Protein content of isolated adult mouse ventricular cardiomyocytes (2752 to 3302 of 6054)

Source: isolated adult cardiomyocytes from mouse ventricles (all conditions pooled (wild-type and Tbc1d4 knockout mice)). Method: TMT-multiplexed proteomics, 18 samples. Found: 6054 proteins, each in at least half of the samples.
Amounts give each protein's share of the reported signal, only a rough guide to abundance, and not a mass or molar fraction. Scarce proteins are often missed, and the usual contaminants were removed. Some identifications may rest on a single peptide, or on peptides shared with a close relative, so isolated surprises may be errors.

Gene	Description	Amount (ppm)
Tppp	Tubulin polymerization-promoting protein	24
Ovgp1	Oviduct-specific glycoprotein	24
Clcc1	Chloride channel CLIC-like protein 1	24
Yap1	Transcriptional coactivator YAP1	24
Prkaa1	5'-AMP-activated protein kinase catalytic subunit alpha-1	24
Dip2b	Disco-interacting protein 2 homolog B	24
Ago3	Protein argonaute-3	24
Snapin	SNARE-associated protein Snapin	24
Jam2	Junctional adhesion molecule B	24
Eif4ebp1	Eukaryotic translation initiation factor 4E-binding protein 1	24
Rras	Ras-related protein R-Ras	24
Fmo5	Flavin-containing monooxygenase 5	24
Lsm7	U6 snRNA-associated Sm-like protein LSm7	24
Cuta	Protein CutA	24
Fgb	Fibrinogen beta chain	24
Fkbp5	Peptidyl-prolyl cis-trans isomerase FKBP5	24
Mrps12	Small ribosomal subunit protein uS12m	24
Spcs2	Signal peptidase complex subunit 2	24
F11r	Junctional adhesion molecule A	24
Cpe	Carboxypeptidase E	24
Acsm5	Acyl-coenzyme A synthetase ACSM5, mitochondrial	24
Grcc10	Protein C10	24
Nsun4	5-cytosine rRNA methyltransferase NSUN4	24
Sco2	Protein SCO2 homolog, mitochondrial	24
Gtpbp10	GTP-binding protein 10	24
Nt5e	5'-nucleotidase	24
Rbm15	RNA-binding protein 15	24
Enpep	Glutamyl aminopeptidase	24
Bltp2	Bridge-like lipid transfer protein family member 2	24
Spryd7	SPRY domain-containing protein 7	24
Arhgef10l	Rho guanine nucleotide exchange factor 10-like protein	24
Snap47	Synaptosomal-associated protein 47	24
Cd2ap	CD2-associated protein	24
Cryzl1	Quinone oxidoreductase-like protein 1	24
Atp11a	Phospholipid-transporting ATPase IH	24
Zfand1	AN1-type zinc finger protein 1	24
Gba1	Lysosomal acid glucosylceramidase	24
Cux1	Homeobox protein cut-like 1	24
Trim32	E3 ubiquitin-protein ligase TRIM32	24
Synj1	Synaptojanin-1	24
Gclc	Glutamate--cysteine ligase catalytic subunit	24
Esam	Endothelial cell-selective adhesion molecule	24
Cox20	Cytochrome c oxidase assembly protein COX20, mitochondrial	24
Gnaq	Guanine nucleotide-binding protein G(q) subunit alpha	24
Tmod3	Tropomodulin-3	24
Parp3	Protein mono-ADP-ribosyltransferase PARP3	24
Hdgfl3	Hepatoma-derived growth factor-related protein 3	23
Hif1an	Hypoxia-inducible factor 1-alpha inhibitor	23
Dffa	DNA fragmentation factor subunit alpha	23
Pbdc1	Protein PBDC1	23
Swap70	Switch-associated protein 70	23
Rint1	RAD50-interacting protein 1	23
Exoc4	Exocyst complex component 4	23
Entpd1	Ectonucleoside triphosphate diphosphohydrolase 1	23
Mtfmt	Methionyl-tRNA formyltransferase, mitochondrial	23
Cpsf3	Cleavage and polyadenylation specificity factor subunit 3	23
Chac2	Putative glutathione-specific gamma-glutamylcyclotransferase 2	23
Slc25a35	Solute carrier family 25 member 35	23
Oxr1	Oxidation resistance protein 1	23
Gpc1	Glypican-1	23
Sart1	U4/U6.U5 tri-snRNP-associated protein 1	23
Stx12	Syntaxin-12	23
Tbc1d24	TBC1 domain family member 24	23
Igf2bp2	Insulin-like growth factor 2 mRNA-binding protein 2	23
Nemf	Ribosome quality control complex subunit NEMF	23
Steap3	Metalloreductase STEAP3	23
Kif2a	Kinesin-like protein KIF2A	23
S100a10	Protein S100-A10	23
H6pd	GDH/6PGL endoplasmic bifunctional protein	23
Fn1	Fibronectin	23
Snrpg	Small nuclear ribonucleoprotein G	23
Jak1	Tyrosine-protein kinase JAK1	23
Tcea1	Transcription elongation factor A protein 1	23
Eif4e3	Eukaryotic translation initiation factor 4E type 3	23
Fn3krp	Ketosamine-3-kinase	23
Tnrc6b	Trinucleotide repeat-containing gene 6B protein	23
Cavin3	Caveolae-associated protein 3	23
Slc3a2	Amino acid transporter heavy chain SLC3A2	23
Slc25a32	Solute carrier family 25 member 32	23
Rpa1	Replication protein A 70 kDa DNA-binding subunit	23
Ahsa2	Activator of 90 kDa heat shock protein ATPase homolog 2	23
Myh8	Myosin-8	23
Syk	Tyrosine-protein kinase SYK	23
Slain2	SLAIN motif-containing protein 2	23
Dnajb12	DnaJ homolog subfamily B member 12	23
Polr2e	DNA-directed RNA polymerases I, II, and III subunit RPABC1	23
Usp19	Ubiquitin carboxyl-terminal hydrolase 19	23
Vac14	Protein VAC14 homolog	23
Ppip5k1	Inositol hexakisphosphate and diphosphoinositol-pentakisphosphate kinase 1	23
Klc4	Kinesin light chain 4	23
Rcc1	Regulator of chromosome condensation	23
Camk2a	Calcium/calmodulin-dependent protein kinase type II subunit alpha	23
Umps	Uridine 5'-monophosphate synthase	23
Chmp7	Charged multivesicular body protein 7	23
Sdhd	Succinate dehydrogenase [ubiquinone] cytochrome b small subunit, mitochondrial	23
Ndc1	Nucleoporin NDC1	23
Vps35l	VPS35 endosomal protein-sorting factor-like	23
Scrib	Protein scribble homolog	23
Bpnt2	Golgi-resident adenosine 3',5'-bisphosphate 3'-phosphatase	23
Larp7	La-related protein 7	23
Gnb3	Guanine nucleotide-binding protein G(I)/G(S)/G(T) subunit beta-3	23
Hip1r	Huntingtin-interacting protein 1-related protein	23
Aasdhppt	L-aminoadipate-semialdehyde dehydrogenase-phosphopantetheinyl transferase	23
Nat10	RNA cytidine acetyltransferase	23
Plcg2	1-phosphatidylinositol 4,5-bisphosphate phosphodiesterase gamma-2	23
Smyd2	N-lysine methyltransferase SMYD2	23
Commd2	COMM domain-containing protein 2	23
Snx9	Sorting nexin-9	23
Atg16l1	Autophagy-related protein 16-1	23
Prrc2a	Protein PRRC2A	23
Hnrnpll	Heterogeneous nuclear ribonucleoprotein L-like	23
Myo6	Unconventional myosin-VI	23
Uaca	Uveal autoantigen with coiled-coil domains and ankyrin repeats	23
Psip1	PC4 and SFRS1-interacting protein	23
Dyrk1a	Dual specificity tyrosine-phosphorylation-regulated kinase 1A	22
Wdr26	WD repeat-containing protein 26	22
Pnkd	Probable thioesterase PNKD	22
Gramd4	GRAM domain-containing protein 4	22
Cog4	Conserved oligomeric Golgi complex subunit 4	22
Arhgap5	Rho GTPase-activating protein 5	22
Lyrm1	LYR motif-containing protein 1	22
Pxn	Paxillin	22
Ubqln2	Ubiquilin-2	22
Alkbh7	Alpha-ketoglutarate-dependent dioxygenase alkB homolog 7, mitochondrial	22
Chmp4b	Charged multivesicular body protein 4b	22
Upp1	Uridine phosphorylase 1	22
Ccdc9b	Coiled-coil domain-containing protein 9B	22
Ankle2	Ankyrin repeat and LEM domain-containing protein 2	22
Bola2	BolA-like protein 2	22
Setd7	Histone-lysine N-methyltransferase SETD7	22
Scly	Selenocysteine lyase	22
Ube2g2	Ubiquitin-conjugating enzyme E2 G2	22
Pgam5	Serine/threonine-protein phosphatase PGAM5, mitochondrial	22
Tax1bp3	Tax1-binding protein 3	22
Hdac2	Histone deacetylase 2	22
Cog2	Conserved oligomeric Golgi complex subunit 2	22
Tmco1	Calcium load-activated calcium channel	22
Gfod1	Glucose-fructose oxidoreductase domain-containing protein 1	22
Eif1ax	Eukaryotic translation initiation factor 1A, X-chromosomal	22
Map4k5	Mitogen-activated protein kinase kinase kinase kinase 5	22
Tbc1d15	TBC1 domain family member 15	22
Rbm28	RNA-binding protein 28	22
Hemk2	Methyltransferase HEMK2	22
Arhgdib	Rho GDP-dissociation inhibitor 2	22
Lrrc20	Leucine-rich repeat-containing protein 20	22
Nfkb1	Nuclear factor NF-kappa-B p105 subunit	22
Znf638	Zinc finger protein 638	22
Nudt9	ADP-ribose pyrophosphatase, mitochondrial	22
Ccz1	Vacuolar fusion protein CCZ1 homolog	22
Rab8a	Ras-related protein Rab-8A	22
Tubb3	Tubulin beta-3 chain	22
Zyx	Zyxin	22
Rbm22	Pre-mRNA-splicing factor RBM22	22
Thumpd3	tRNA (guanine(6)-N(2))-methyltransferase THUMP3	22
Aldoc	Fructose-bisphosphate aldolase C	22
Timm22	Mitochondrial import inner membrane translocase subunit Tim22	22
Tmed2	Transmembrane emp24 domain-containing protein 2	22
Usp39	Ubiquitin carboxyl-terminal hydrolase 39	22
Prrc1	Protein PRRC1	22
Prpf4	U4/U6 small nuclear ribonucleoprotein Prp4	22
Mapk8	Mitogen-activated protein kinase 8	22
Sel1l	Protein sel-1 homolog 1	22
Lpp	Lipoma-preferred partner homolog	22
Chmp5	Charged multivesicular body protein 5	22
Vipas39	Spermatogenesis-defective protein 39 homolog	22
Cdk5rap1	Mitochondrial tRNA methylthiotransferase CDK5RAP1	22
Pgrmc1	Membrane-associated progesterone receptor component 1	22
Tvp23b	Golgi apparatus membrane protein TVP23 homolog B	22
Trabd	TraB domain-containing protein	21
Wdr45b	WD repeat domain phosphoinositide-interacting protein 3	21
Thoc3	THO complex subunit 3	21
Tmem214	Transmembrane protein 214	21
Ddx28	Probable ATP-dependent RNA helicase DDX28	21
Hdhd3	Haloacid dehalogenase-like hydrolase domain-containing protein 3	21
Cc2d1b	Coiled-coil and C2 domain-containing protein 1B	21
Pofut2	GDP-fucose protein O-fucosyltransferase 2	21
Srgap2	SLIT-ROBO Rho GTPase-activating protein 2	21
Sh3bgrl	Adapter Sh3bgrl	21
Lrp1	Prolow-density lipoprotein receptor-related protein 1	21
Txndc9	Thioredoxin domain-containing protein 9	21
Epb41l3	Band 4.1-like protein 3	21
Zzef1	Zinc finger ZZ-type and EF-hand domain-containing protein 1	21
Anp32e	Acidic leucine-rich nuclear phosphoprotein 32 family member E	21
Cd99l2	CD99 antigen-like protein 2	21
Bax	Apoptosis regulator BAX	21
Arfgef1	Brefeldin A-inhibited guanine nucleotide-exchange protein 1	21
Fhit	Bis(5'-adenosyl)-triphosphatase	21
Vps4b	Vacuolar protein sorting-associated protein 4B	21
Sil1	Nucleotide exchange factor SIL1	21
Arf3	ADP-ribosylation factor 3	21
Mthfd2l	Bifunctional methylenetetrahydrofolate dehydrogenase/cyclohydrolase 2, mitochondrial	21
Ilkap	Integrin-linked kinase-associated serine/threonine phosphatase 2C	21
Mrpl48	Large ribosomal subunit protein mL48	21
Gnpda2	Glucosamine-6-phosphate deaminase 2	21
Pitpnc1	Cytoplasmic phosphatidylinositol transfer protein 1	21
Trappc5	Trafficking protein particle complex subunit 5	21
Cnpy2	Protein canopy homolog 2	21
Slc25a19	Mitochondrial thiamine pyrophosphate carrier	21
Enoph1	Enolase-phosphatase E1	21
Thyn1	Thymocyte nuclear protein 1	21
Abr	Active breakpoint cluster region-related protein	21
Septin11	Septin-11	21
Mrm2	rRNA methyltransferase 2, mitochondrial	21
Map2k6	Dual specificity mitogen-activated protein kinase kinase 6	21
Commd10	COMM domain-containing protein 10	21
Cmpk2	UMP-CMP kinase 2, mitochondrial	21
Pex3	Peroxisomal biogenesis factor 3	21
Mrps18c	Small ribosomal subunit protein bS18m	21
Csnk2a2	Casein kinase II subunit alpha'	21
Ptp4a2	Protein tyrosine phosphatase type IVA 2	21
Stxbp1	Syntaxin-binding protein 1	21
Cttnbp2nl	CTTNBP2 N-terminal-like protein	21
C4b	Complement C4-B	21
Erbin	Erbin	21
Lyn	Tyrosine-protein kinase Lyn	21
Copz2	Coatomer subunit zeta-2	21
Col4a2	Collagen alpha-2(IV) chain	21
Tprg1l	Tumor protein p63-regulated gene 1-like protein	21
Rnf207	RING finger protein 207	21
Tsc22d1	TSC22 domain family protein 1	21
Tbcel	Tubulin-specific chaperone cofactor E-like protein	21
Cd200	OX-2 membrane glycoprotein	21
Vta1	Vacuolar protein sorting-associated protein VTA1 homolog	21
Ralgapa1	Ral GTPase-activating protein subunit alpha-1	21
Vamp7	Vesicle-associated membrane protein 7	21
Eefsec	Selenocysteine-specific elongation factor	21
Lpcat3	Lysophospholipid acyltransferase 5	21
Ube2h	Ubiquitin-conjugating enzyme E2 H	21
Steap4	Metalloreductase STEAP4	21
Map4k4	Mitogen-activated protein kinase kinase kinase kinase 4	21
Psmg1	Proteasome assembly chaperone 1	21
Gstt1	Glutathione S-transferase theta-1	21
Glyr1	Cytokine-like nuclear factor N-PAC	21
Tsc2	Tuberin	21
Parp4	Protein mono-ADP-ribosyltransferase PARP4	21
Gda	Guanine deaminase	21
Mrpl16	Large ribosomal subunit protein uL16m	21
Epm2a	Laforin	21
Trmt5	tRNA (guanine(37)-N(1))-methyltransferase	21
Miga2	Mitoguardin 2	20
Trmt112	Multifunctional methyltransferase subunit TRM112-like protein	20
Prpsap2	Phosphoribosyl pyrophosphate synthase-associated protein 2	20
Aox1	Aldehyde oxidase 1	20
Iqcj-Schip1	IQCJ-SCHIP1 readthrough transcript protein	20
Shroom3	Protein Shroom3	20
Nudt7	Peroxisomal coenzyme A diphosphatase NUDT7	20
Ctsl	Procathepsin L	20
Tm9sf3	Transmembrane 9 superfamily member 3	20
Tmed5	Transmembrane emp24 domain-containing protein 5	20
Adipoq	Adiponectin	20
Tfb2m	Dimethyladenosine transferase 2, mitochondrial	20
Eral1	GTPase Era, mitochondrial	20
Plrg1	Pleiotropic regulator 1	20
Znfx1	NFX1-type zinc finger-containing protein 1	20
Sec62	Translocation protein SEC62	20
Ddah2	Putative hydrolase DDAH2	20
Mtatp8	ATP synthase F(0) complex subunit 8	20
Creg1	Protein CREG1	20
Zbtb8os	Protein archease	20
Gpsm1	G-protein-signaling modulator 1	20
Txlna	Alpha-taxilin	20
Tmsb10	Thymosin beta-10	20
Rtn3	Reticulon-3	20
Kng1	Kininogen-1	20
Irgq	Immunity-related GTPase family Q protein	20
Ppie	Peptidyl-prolyl cis-trans isomerase E	20
Ccdc6	Coiled-coil domain-containing protein 6	20
Casp6	Caspase-6	20
Arhgap17	Rho GTPase-activating protein 17	20
Borcs5	BLOC-1-related complex subunit 5	20
Cebpzos	Protein CEBPZOS	20
Pkig	cAMP-dependent protein kinase inhibitor gamma	20
Itgav	Integrin alpha-V	20
Dcaf6	DDB1- and CUL4-associated factor 6	20
Tbl2	Transducin beta-like protein 2	20
Tmem126b	Complex I assembly factor TMEM126B, mitochondrial	20
Emd	Emerin	20
Lgals8	Galectin-8	20
Nostrin	Nostrin	20
Pnp	Purine nucleoside phosphorylase	20
Rhog	Rho-related GTP-binding protein RhoG	20
Lrrfip1	Leucine-rich repeat flightless-interacting protein 1	20
Commd5	COMM domain-containing protein 5	20
Pm20d1	N-fatty-acyl-amino acid synthase/hydrolase PM20D1	20
Rtf1	RNA polymerase-associated protein RTF1 homolog	20
Slc25a15	Mitochondrial ornithine transporter 1	20
Tsen34	tRNA-splicing endonuclease subunit Sen34	20
Emc8	ER membrane protein complex subunit 8	20
Ppp6r1	Serine/threonine-protein phosphatase 6 regulatory subunit 1	20
Nhlrc1	E3 ubiquitin-protein ligase NHLRC1	20
Larp4b	La-related protein 4B	20
S100a11	Protein S100-A11	20
Mettl15	12S rRNA N(4)-cytidine methyltransferase METTL15	20
Arhgap21	Rho GTPase-activating protein 21	20
Tmem87a	Transmembrane protein 87A	20
Tesc	Calcineurin B homologous protein 3	20
Cyp20a1	Cytochrome P450 20A1	20
Gnb1	Guanine nucleotide-binding protein G(I)/G(S)/G(T) subunit beta-1	20
Acaca	Acetyl-CoA carboxylase 1	19
Vps39	Vam6/Vps39-like protein	19
Mast2	Microtubule-associated serine/threonine-protein kinase 2	19
Vps11	Vacuolar protein sorting-associated protein 11 homolog	19
Osbpl3	Oxysterol-binding protein-related protein 3	19
Heatr3	HEAT repeat-containing protein 3	19
Eipr1	EARP and GARP complex-interacting protein 1	19
Fry	Protein furry homolog	19
Prpf3	U4/U6 small nuclear ribonucleoprotein Prp3	19
Trub2	Pseudouridylate synthase TRUB2, mitochondrial	19
Adcy9	Adenylate cyclase type 9	19
Isyna1	Inositol-3-phosphate synthase 1	19
Tbc1d5	TBC1 domain family member 5	19
Diaph2	Protein diaphanous homolog 2	19
Jpt1	Jupiter microtubule associated homolog 1	19
Gatad2b	Transcriptional repressor p66-beta	19
Ube3c	Ubiquitin-protein ligase E3C	19
Lsm12	Protein LSM12	19
Lgalsl	Galectin-related protein	19
Gsk3a	Glycogen synthase kinase-3 alpha	19
Nfkb2	Nuclear factor NF-kappa-B p100 subunit	19
Pigk	GPI-anchor transamidase	19
Sntb1	Beta-1-syntrophin	19
Gosr1	Golgi SNAP receptor complex member 1	19
Cirbp	Cold-inducible RNA-binding protein	19
Rnf214	RING finger protein 214	19
Ptpn1	Tyrosine-protein phosphatase non-receptor type 1	19
Chkb	Choline/ethanolamine kinase	19
Syne3	Nesprin-3	19
Gtf2f2	General transcription factor IIF subunit 2	19
Mrps33	Small ribosomal subunit protein mS33	19
Pip4k2c	Phosphatidylinositol 5-phosphate 4-kinase type-2 gamma	19
Cox19	Cytochrome c oxidase assembly protein COX19	19
Mark2	Serine/threonine-protein kinase MARK2	19
Nfib	Nuclear factor 1 B-type	19
Atp6v1f	V-type proton ATPase subunit F	19
Mtco1	Cytochrome c oxidase subunit 1	19
Akap13	A-kinase anchor protein 13	19
Pkp4	Plakophilin-4	19
Ccdc91	Coiled-coil domain-containing protein 91	19
Pym1	Partner of Y14 and mago	19
Wbp11	WW domain-binding protein 11	19
Nup214	Nuclear pore complex protein Nup214	19
Cad	Multifunctional protein CAD	19
Atrx	Transcriptional regulator ATRX	19
Ppp1r37	Protein phosphatase 1 regulatory subunit 37	19
Rcn2	Reticulocalbin-2	19
Gfpt1	Glutamine--fructose-6-phosphate aminotransferase [isomerizing] 1	19
Exoc6	Exocyst complex component 6	19
Rmdn2	Regulator of microtubule dynamics protein 2	19
Snupn	Snurportin-1	19
Rpap3	RNA polymerase II-associated protein 3	19
Gigyf2	GRB10-interacting GYF protein 2	19
Rbbp4	Histone-binding protein RBBP4	19
Mapk9	Mitogen-activated protein kinase 9	19
Atg5	Autophagy protein 5	19
Arl8b	ADP-ribosylation factor-like protein 8B	19
Snrpf	Small nuclear ribonucleoprotein F	19
Vps51	Vacuolar protein sorting-associated protein 51 homolog	19
Ube2g1	Ubiquitin-conjugating enzyme E2 G1	19
Grwd1	Glutamate-rich WD repeat-containing protein 1	19
Dcaf11	DDB1- and CUL4-associated factor 11	19
RO60	RNA-binding protein Ro60	19
Nxf1	Nuclear RNA export factor 1	19
Lsm2	U6 snRNA-associated Sm-like protein LSm2	19
Oxld1	Oxidoreductase-like domain-containing protein 1	19
Man2c1	Alpha-mannosidase 2C1	19
Arpc1b	Actin-related protein 2/3 complex subunit 1B	19
Map1s	Microtubule-associated protein 1S	19
Cog6	Conserved oligomeric Golgi complex subunit 6	19
Magi1	Membrane-associated guanylate kinase, WW and PDZ domain-containing protein 1	19
Smu1	WD40 repeat-containing protein SMU1	19
Surf4	Surfeit locus protein 4	19
Gbp7	Guanylate-binding protein 7	18
Mcrip2	MAPK regulated corepressor interacting protein 2	18
Mios	GATOR2 complex protein MIOS	18
Ncoa5	Nuclear receptor coactivator 5	18
Abca1	Phospholipid-transporting ATPase ABCA1	18
Vps37b	Vacuolar protein sorting-associated protein 37B	18
Trappc12	Trafficking protein particle complex subunit 12	18
Ncstn	Nicastrin	18
Ahcyl1	S-adenosylhomocysteine hydrolase-like protein 1	18
Abcb6	ATP-binding cassette sub-family B member 6	18
Becn1	Beclin-1	18
Dis3	Exosome complex exonuclease RRP44	18
Tpd52	Tumor protein D52	18
Abcb1a	ATP-dependent translocase ABCB1	18
Cyfip1	Cytoplasmic FMR1-interacting protein 1	18
Septin10	Septin-10	18
Crocc	Rootletin	18
Gopc	Golgi-associated PDZ and coiled-coil motif-containing protein	18
Ralb	Ras-related protein Ral-B	18
Bloc1s1	Biogenesis of lysosome-related organelles complex 1 subunit 1	18
Pex11b	Peroxisomal membrane protein 11B	18
Rnf14	E3 ubiquitin-protein ligase RNF14	18
Rabl6	Rab-like protein 6	18
Ilvbl	2-hydroxyacyl-CoA lyase 2	18
Fsd1l	FSD1-like protein	18
Sltm	SAFB-like transcription modulator	18
Rdh11	Retinol dehydrogenase 11	18
Mndal	Myeloid cell nuclear differentiation antigen-like protein	18
Gfus	GDP-L-fucose synthase	18
Eif6	Eukaryotic translation initiation factor 6	18
Prkca	Protein kinase C alpha type	18
Brcc3	Lys-63-specific deubiquitinase BRCC36	18
Hacd3	Very-long-chain (3R)-3-hydroxyacyl-CoA dehydratase 3	18
Vps52	Vacuolar protein sorting-associated protein 52 homolog	18
Wdr41	WD repeat-containing protein 41	18
Ddx42	ATP-dependent RNA helicase DDX42	18
Dnajc25	DnaJ homolog subfamily C member 25	18
Dnajb2	DnaJ homolog subfamily B member 2	18
D17h6s53e	Uncharacterized protein C6orf47 homolog	18
Elmod2	ELMO domain-containing protein 2	18
mt-Co3	Cytochrome c oxidase subunit 3	18
Ppfibp2	Liprin-beta-2	18
Mocs2	Molybdopterin synthase catalytic subunit	18
Ubqln1	Ubiquilin-1	18
Q9CWB7	Glutaredoxin-like protein C5orf63 homolog	18
Akr1b7	Aldo-keto reductase family 1 member B7	18
Rnps1	RNA-binding protein with serine-rich domain 1	18
Gng12	Guanine nucleotide-binding protein G(I)/G(S)/G(O) subunit gamma-12	18
Dnajc16	DnaJ homolog subfamily C member 16	18
Stambp	STAM-binding protein	18
Mycbp2	E3 ubiquitin-protein ligase MYCBP2	18
Mapk10	Mitogen-activated protein kinase 10	18
Agtpbp1	Cytosolic carboxypeptidase 1	18
Scyl1	N-terminal kinase-like protein	18
Tmem201	Transmembrane protein 201	17
Rps6kb1	Ribosomal protein S6 kinase beta-1	17
Myef2	Myelin expression factor 2	17
Ppfibp1	Liprin-beta-1	17
Epn2	Epsin-2	17
Map7	Ensconsin	17
Inpp4a	Inositol polyphosphate-4-phosphatase type I A	17
Seh1l	Nucleoporin SEH1	17
Commd7	COMM domain-containing protein 7	17
Aip	AH receptor-interacting protein	17
Cstf3	Cleavage stimulation factor subunit 3	17
H2-K1	H-2 class I histocompatibility antigen, K-B alpha chain	17
Vamp8	Vesicle-associated membrane protein 8	17
Prnp	Major prion protein	17
Mob1b	MOB kinase activator 1B	17
Plekha2	Pleckstrin homology domain-containing family A member 2	17
Tubb2a	Tubulin beta-2A chain	17
Mtr	Methionine synthase	17
Lrsam1	E3 ubiquitin-protein ligase LRSAM1	17
Ifi35	Interferon-induced 35 kDa protein homolog	17
Ccny	Cyclin-Y	17
Borcs7	BLOC-1-related complex subunit 7	17
Tmem205	Transmembrane protein 205	17
Sesn1	Sestrin-1	17
Rpa3	Replication protein A 14 kDa subunit	17
Cdc73	Parafibromin	17
Enpp4	Bis(5'-adenosyl)-triphosphatase enpp4	17
Prps2	Ribose-phosphate pyrophosphokinase 2	17
Vamp3	Vesicle-associated membrane protein 3	17
Rwdd1	RWD domain-containing protein 1	17
Man2b1	Lysosomal alpha-mannosidase	17
Nudt6	Nucleoside diphosphate-linked moiety X motif 6	17
Timm17b	Mitochondrial import inner membrane translocase subunit Tim17-B	17
Mrps24	Small ribosomal subunit protein uS3m	17
Tgoln1	Trans-Golgi network integral membrane protein 1	17
Mpp1	55 kDa erythrocyte membrane protein	17
Sdcbp	Syntenin-1	17
Mcl1	Induced myeloid leukemia cell differentiation protein Mcl-1 homolog	17
Trappc4	Trafficking protein particle complex subunit 4	17
Svip	Small VCP/p97-interacting protein	17
Epha4	Ephrin type-A receptor 4	17
Dcxr	L-xylulose reductase	17
Angel2	Protein angel homolog 2	17
Myl11	Myosin regulatory light chain 11	17
Mrs2	Magnesium transporter MRS2 homolog, mitochondrial	17
Chmp6	Charged multivesicular body protein 6	17
Dmxl1	DmX-like protein 1	17
Pds5a	Sister chromatid cohesion protein PDS5 homolog A	17
Tor1b	Torsin-1B	17
Cog5	Conserved oligomeric Golgi complex subunit 5	17
Tmem256	Transmembrane protein 256	17
Nedd1	Protein NEDD1	17
Tanc1	Protein TANC1	17
Nudcd2	NudC domain-containing protein 2	17
Cpsf1	Cleavage and polyadenylation specificity factor subunit 1	17
Luzp1	Leucine zipper protein 1	17
Lman2l	VIP36-like protein	17
Gapdhs	Glyceraldehyde-3-phosphate dehydrogenase, testis-specific	17
Cfdp1	Craniofacial development protein 1	17
Cdk11b	Cyclin-dependent kinase 11B	17
Cd34	Hematopoietic progenitor cell antigen CD34	17
Popdc2	Popeye domain-containing protein 2	17
Acox3	Peroxisomal acyl-coenzyme A oxidase 3	17
Prkra	Interferon-inducible double-stranded RNA-dependent protein kinase activator A	17
Bmerb1	bMERB domain-containing protein 1	16
Tk2	Thymidine kinase 2, mitochondrial	16
Git2	ARF GTPase-activating protein GIT2	16
Pdzd8	PDZ domain-containing protein 8	16
Prps1	Ribose-phosphate pyrophosphokinase 1	16
Ppp3cb	Serine/threonine-protein phosphatase 2B catalytic subunit beta isoform	16
Rabggtb	Geranylgeranyl transferase type-2 subunit beta	16
Tnip1	TNFAIP3-interacting protein 1	16
Tmcc3	Transmembrane and coiled-coil domain protein 3	16
Brd9	Bromodomain-containing protein 9	16
Polr2g	DNA-directed RNA polymerase II subunit RPB7	16
Ppic	Peptidyl-prolyl cis-trans isomerase C	16
Brk1	Protein BRICK1	16
Arl1	ADP-ribosylation factor-like protein 1	16
Col6a6	Collagen alpha-6(VI) chain	16
Exoc3	Exocyst complex component 3	16
Kif3a	Kinesin-like protein KIF3A	16
Rbms2	RNA-binding motif, single-stranded-interacting protein 2	16
Samd4a	Protein Smaug homolog 1	16
Senp8	Sentrin-specific protease 8	16
Rel	Proto-oncogene c-Rel	16
Fos	Protein c-Fos	16
Ubp1	Upstream-binding protein 1	16
Pik3r1	Phosphatidylinositol 3-kinase regulatory subunit alpha	16
Tial1	Nucleolysin TIAR	16
Atl3	Atlastin-3	16
Rcn1	Reticulocalbin-1	16
Adck5	Uncharacterized aarF domain-containing protein kinase 5	16
Fgf13	Fibroblast growth factor 13	16
Sulf2	Extracellular sulfatase Sulf-2	16
Smim12	Small integral membrane protein 12	16
Stt3a	Dolichyl-diphosphooligosaccharide--protein glycosyltransferase subunit STT3A	16
Casz1	Zinc finger protein castor homolog 1	16
Plod3	Multifunctional procollagen lysine hydroxylase and glycosyltransferase LH3	16
Ppp1ca	Serine/threonine-protein phosphatase PP1-alpha catalytic subunit	16
Nipsnap3b	Protein NipSnap homolog 3B	16
Hycc1	Hyccin	16
Rab4a	Ras-related protein Rab-4A	16
Glrx2	Glutaredoxin-2, mitochondrial	16
Jagn1	Protein jagunal homolog 1	16
Sar1a	Small COPII coat GTPase SAR1A	16
Arhgef1	Rho guanine nucleotide exchange factor 1	16
Nckap1	Nck-associated protein 1	16
Fam3c	Protein FAM3C	16
Uvrag	UV radiation resistance-associated protein	16
Arhgef15	Rho guanine nucleotide exchange factor 15	16
Kcnq1	Potassium voltage-gated channel subfamily KQT member 1	16
Myo15a	Unconventional myosin-XV	16
Ralgapb	Ral GTPase-activating protein subunit beta	16
Vrk1	Serine/threonine-protein kinase VRK1	16
Ddx18	ATP-dependent RNA helicase DDX18	16
Lysmd2	LysM and putative peptidoglycan-binding domain-containing protein 2	16
Dgat2	Diacylglycerol O-acyltransferase 2	16
Armc6	Armadillo repeat-containing protein 6	16
Acat2	Acetyl-CoA acetyltransferase, cytosolic	16
Dnajc1	DnaJ homolog subfamily C member 1	16
Abhd12	Lysophosphatidylserine lipase ABHD12	16
Golph3	Golgi phosphoprotein 3	16
Stam2	Signal transducing adapter molecule 2	16
Col1a1	Collagen alpha-1(I) chain	16
Hspa13	Heat shock 70 kDa protein 13	16
Pde6d	Retinal rod rhodopsin-sensitive cGMP 3',5'-cyclic phosphodiesterase subunit delta	16